== MGAL_10B001951 (Microtubule-associated protein 1) in Mytilus galloprovincialis ==

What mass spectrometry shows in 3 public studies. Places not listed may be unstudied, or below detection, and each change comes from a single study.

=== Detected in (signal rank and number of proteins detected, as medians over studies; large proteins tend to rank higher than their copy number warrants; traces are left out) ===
* gill [no. 110 of 3600 (1 study)]
* hemocytes [no. 270 of 1100 (1 study)]
* oocytes [no. 510 of 2700 (1 study)]